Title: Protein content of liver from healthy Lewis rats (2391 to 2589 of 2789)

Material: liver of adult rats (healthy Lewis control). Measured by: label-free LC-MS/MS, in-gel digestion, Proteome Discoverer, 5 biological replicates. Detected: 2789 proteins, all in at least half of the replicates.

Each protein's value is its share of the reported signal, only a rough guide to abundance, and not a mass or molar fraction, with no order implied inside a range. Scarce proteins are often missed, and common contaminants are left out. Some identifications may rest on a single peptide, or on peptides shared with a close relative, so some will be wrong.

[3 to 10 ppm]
* AAA91896.1 gamma-2a immunoglobulin heavy chain
* AAD40891.1 insulin receptor precursor, partial
* AAI05779.1 Cold shock domain protein A
* AAP86252.1
* Abca7 ATP-binding cassette sub-family A member 7
* ABG11767.1 NADH dehydrogenase subunit 2 (mitochondrion)
* Afdn Afadin
* Ago2 Protein argonaute-2
* Ampd2 AMP deaminase 2
* Apex1 DNA repair nuclease/redox regulator APEX1
* Appl2 DCC-interacting protein 13-beta
* Armc10 Armadillo repeat-containing protein 10
* Armt1 Damage-control phosphatase ARMT1
* BAA82323.1 CD1 antigen
* Babam1 BRISC and BRCA1-A complex member 1
* Bax Apoptosis regulator BAX
* Bid BH3-interacting domain death agonist
* Calb1 Calbindin
* Ccdc47 PAT complex subunit CCDC47
* Cdh2 Cadherin-2
* Cend1 Cell cycle exit and neuronal differentiation protein 1
* Chd5 Chromodomain-helicase-DNA-binding protein 5
* Chmp5 Charged multivesicular body protein 5
* Clta Clathrin light chain A
* Cntn2 Contactin-2
* Coq3 Ubiquinone biosynthesis O-methyltransferase, mitochondrial
* Dek Protein DEK
* Dnm2 Dynamin-2
* Dnph1 5-hydroxymethyl-dUMP N-hydrolase
* Dpep1 Dipeptidase 1
* Dpy30 Protein dpy-30 homolog
* Dpysl5 Dihydropyrimidinase-related protein 5
* EDL77035.1
* EDL77813.1 myosin Va, isoform CRA_c
* EDL79478.1 ATP/GTP binding protein-like 2 (predicted), isoform CRA_c
* EDL85801.1 thioesterase superfamily member 4, isoform CRA_a
* EDL89051.1 rCG64219, partial
* EDL89821.1
* EDL91651.1 similar to KIAA0368 (predicted)
* EDL94148.1 fragile histidine triad gene, isoform CRA_a
* EDL94914.1 bisphosphate 3'-nucleotidase 1, isoform CRA_c, partial
* EDL95288.1 Similar to CDNA sequence BC034204
* EDL95713.1 Myosin IXA, isoform CRA_a
* EDM00687.1 Ras-like without CAAX 1 (predicted), isoform CRA_a
* EDM05071.1 rCG34415, isoform CRA_b
* EDM15679.1 rCG59879, isoform CRA_b
* EDM15797.1 DEAD (Asp-Glu-Ala-Asp) box polypeptide 17, isoform CRA_a
* EDM18236.1 nuclear mitotic apparatus protein 1, isoform CRA_b
* EDM18857.1 rCG43420, isoform CRA_b
* Enpp1 Ectonucleotide pyrophosphatase/phosphodiesterase family member 1
* Enpp3 Ectonucleotide pyrophosphatase/phosphodiesterase family member 3
* Etnk2 Ethanolamine kinase 2
* F12 Coagulation factor XII
* Gjb1 Gap junction beta-1 protein
* Golga7 Golgin subfamily A member 7
* H1-0 Histone H1.0
* Hdgfl2 Hepatoma-derived growth factor-related protein 2
* Hmga1 High mobility group protein HMG-I/HMG-Y
* Hmox1 Heme oxygenase 1
* Ina Alpha-internexin
* Irgm Immunity-related GTPase family M protein
* Itgb3 Integrin beta-3
* Luzp1 Leucine zipper protein 1
* Manba Beta-mannosidase
* Nherf2 Na(+)/H(+) exchange regulatory cofactor NHE-RF2
* NP_001008314.2 chromobox protein homolog 3
* NP_001012066.1 Sphingosine kinase 2
* NP_001013911.1 carboxylesterase-like precursor
* NP_001019969.2 Ubiquitin-associated protein 2-like
* NP_001020160.1 Three-prime repair exonuclease 1
* NP_001020866.1 COP9 signalosome complex subunit 5
* NP_001034117.2 Beta-centractin
* NP_001035217.1 Required for meiotic nuclear division protein 1 homolog
* NP_001037756.1 Splicing factor U2AF 35 kDa subunit
* NP_001041367.1 Zinc finger CCCH domain-containing protein 11A
* NP_001094002.1 anaphase-promoting complex subunit 2
* NP_001099307.1 eukaryotic translation initiation factor 1
* NP_001099475.1 Glucosamine-6-phosphate isomerase 2
* NP_001099493.2 endoplasmic reticulum lectin 1 precursor
* NP_001099740.2 ensconsin isoform 1
* NP_001099777.2 BRISC complex subunit Abro1
* NP_001100140.1 complement component C8 alpha chain precursor
* NP_001100493.1 rab11 family-interacting protein 4
* NP_001100534.1 Fatty acid desaturase 6
* NP_001100705.1 splicing factor 3A subunit 1
* NP_001100875.1 E3 ubiquitin-protein ligase mib1
* NP_001101114.1 Reticulon-4-interacting protein 1, mitochondrial
* NP_001101588.1 Integrin alpha-5
* NP_001101634.1 Cingulin-like protein 1
* NP_001101959.2 Ras GTPase-activating-like protein IQGAP1
* NP_001108485.1 selenoprotein M precursor
* NP_001119760.1 Phospholipase D4
* NP_001120766.1 NADH dehydrogenase [ubiquinone] 1 beta subcomplex subunit 9
* NP_001121015.1 Fermitin family homolog 3
* NP_001128014.1 prenylcysteine oxidase-like precursor
* NP_001128480.1 polyadenylate-binding protein 2
* NP_001161995.1 Eukaryotic translation initiation factor 3 subunit M
* NP_001166851.1 Protein MANBAL
* NP_001178524.1 extracellular matrix protein FRAS1 precursor
* NP_001178530.1 Signal peptidase complex subunit 2
* NP_001178717.1 Malonyl-CoA-acyl carrier protein transacylase, mitochondrial
* NP_001178940.1 stAR-related lipid transfer protein 5
* NP_001264164.1 protein transport protein Sec23B
* NP_001304110.1 protein argonaute-1 isoform 1x
* NP_001316825.1 heat shock 70 kDa protein 1A
* NP_068837.2 CAP-Gly domain-containing linker protein 2
* NP_705888.2 niemann-Pick C1 protein precursor
* Ogt UDP-N-acetylglucosamine--peptide N-acetylglucosaminyltransferase 110 kDa subunit
* Osgep tRNA N6-adenosine threonylcarbamoyltransferase
* Oxct1 Succinyl-CoA:3-ketoacid coenzyme A transferase 1, mitochondrial
* P20767 Ig lambda-2 chain C region
* Palm Paralemmin-1
* Palmd Palmdelphin
* Plbd2 Putative phospholipase B-like 2
* Ppat Amidophosphoribosyltransferase
* Ppp3r1 Calcineurin subunit B type 1
* Rab4a Ras-related protein Rab-4A
* Rheb GTP-binding protein Rheb
* Rnase4 Ribonuclease 4
* Rtn1 Reticulon-1
* Selenok Selenoprotein K
* Septin8 Septin-8
* Slc44a1 Choline transporter-like protein 1
* Slc4a4 Electrogenic sodium bicarbonate cotransporter 1
* Slc6a12 Sodium- and chloride-dependent betaine transporter
* Slc6a5 Sodium- and chloride-dependent glycine transporter 2
* Smc3 Structural maintenance of chromosomes protein 3
* Stmn2 Stathmin-2
* Strn3 Striatin-3
* Them6 Protein THEM6
* Tmem38b Trimeric intracellular cation channel type B
* Tuba1a Tubulin alpha-1A chain
* Ubl4a Ubiquitin-like protein 4A
* Unc45a Protein unc-45 homolog A
* Vcpip1 Deubiquitinating protein VCPIP1
* Vkorc1l1 Vitamin K epoxide reductase complex subunit 1-like protein 1
* Vwf von Willebrand factor
* Washc1 WASH complex subunit 1
* Wasl Actin nucleation-promoting factor WASL
* XP_001063027.2 heterogeneous nuclear ribonucleoprotein L-like
* XP_001069984.1 182 kDa tankyrase-1-binding protein
* XP_002725935.1 ATP-dependent RNA helicase DHX29 isoform X1
* XP_002729038.1 protein kish-A
* XP_003749444.1 ethanolamine-phosphate phospho-lyase isoform X1
* XP_003752762.1 alpha-fetoprotein isoform X1
* XP_003754844.1 zinc finger CCHC domain-containing protein 13
* XP_006221540.1 neuron navigator 1 isoform X1
* XP_006224431.1 GTPase-activating protein and VPS9 domain-containing protein 1 isoform X1
* XP_006227485.1 60S ribosomal protein L24-like
* XP_006228170.1 transcription intermediary factor 1-beta isoform X1
* XP_006229065.1 proline-rich AKT1 substrate 1 isoform X1
* XP_006229332.1 growth arrest-specific protein 2 isoform X1
* XP_006233304.1 retinal-specific ATP-binding cassette transporter isoform X1
* XP_006234648.1 apoptosis inhibitor 5 isoform X1
* XP_006237280.1 sodium- and chloride-dependent GABA transporter 2 isoform X1
* XP_006242698.1 evolutionarily conserved signaling intermediate in Toll pathway, mitochondrial isoform X1
* XP_006243721.1 protein CDV3 homolog isoform X3
* XP_006248303.1 PEST proteolytic signal-containing nuclear protein isoform X4
* XP_006248441.1 golgin subfamily B member 1 isoform X1
* XP_006249761.1 UBX domain-containing protein 4 isoform X1
* XP_006252103.1 cathepsin G isoform X1
* XP_006253933.1 serpin B6 isoform X2
* XP_006254134.1 cullin-2 isoform X1
* XP_006254891.1 gamma-soluble NSF attachment protein isoform X1
* XP_006255844.1 carbonic anhydrase 5A, mitochondrial isoform X1
* XP_006256144.1 large proline-rich protein BAG6 isoform X1
* XP_006256584.1 tyrosine-protein kinase Fyn isoform X2
* XP_008757498.1 protein C19orf12 homolog isoform X1
* XP_008757718.1 hepatoma-derived growth factor-related protein 3 isoform X1
* XP_008759357.1 metaxin-1 isoform X1
* XP_008759931.1 pre-mRNA-processing factor 40 homolog A isoform X1
* XP_008760522.1 gamma-glutamyltransferase 7 isoform X1
* XP_008761017.1 nuclear pore complex protein Nup205 isoform X1
* XP_008761976.1 tenascin isoform X1
* XP_008762645.1 regulator of microtubule dynamics protein 2 isoform X4
* XP_008764425.1 long-chain-fatty-acid--CoA ligase ACSBG1 isoform X1
* XP_008766949.1 poly
* XP_008767678.1 coiled-coil domain-containing protein 93 isoform X1
* XP_017447491.1 band 4.1-like protein 1 isoform X1
* XP_017448698.1 voltage-gated potassium channel subunit beta-2 isoform X1
* XP_017451046.1 protein ERGIC-53-like isoform X1
* XP_017453554.1 arf-GAP with coiled-coil, ANK repeat and PH domain-containing protein 2 isoform X1
* XP_017453741.1 huntingtin-interacting protein 1 isoform X1
* XP_017455466.1 arylamine N-acetyltransferase 1 isoform X1
* XP_017456523.1 microtubule-associated protein RP/EB family member 2 isoform X1, partial
* XP_017458271.1 maltase-glucoamylase, intestinal-like isoform X2
* XP_017458687.1 lysocardiolipin acyltransferase 1
* XP_017459432.1 microtubule cross-linking factor 1 isoform X1
* XP_344572.6 LOW QUALITY PROTEIN: G protein-regulated inducer of neurite outgrowth 1 isoform X1

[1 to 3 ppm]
* EDL79026.1 rCG26977, isoform CRA_a
* Fuca1 Tissue alpha-L-fucosidase
* Kcna3 Potassium voltage-gated channel subfamily A member 3
* NP_001019534.2 Amyotrophic lateral sclerosis 2 chromosomal region candidate gene 11 protein
* NP_001099528.1 Claudin-10
* NP_001128018.1 LisH domain and HEAT repeat-containing protein KIAA1468 homolog
* Ociad1 OCIA domain-containing protein 1
* XP_006226797.1 serine/threonine-protein phosphatase 2A 56 kDa regulatory subunit delta isoform isoform X3
* XP_008769719.1 thioredoxin domain-containing protein 15 isoform X1
* XP_017457396.1 dystrophin isoform X1